== OJ1699_E05.17 – FYVE-type domain-containing protein in Oryza sativa ==

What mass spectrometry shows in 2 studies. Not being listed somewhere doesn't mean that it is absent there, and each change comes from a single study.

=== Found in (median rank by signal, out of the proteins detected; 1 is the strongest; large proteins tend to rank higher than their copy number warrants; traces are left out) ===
• leaf  #3300 of 7700 (2 studies, 2700 to 3900)
• seed  #3800 of 6000 (1 study)

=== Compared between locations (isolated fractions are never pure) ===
• seed vs leaf [Oryza sativa]: 2× lower (n=3)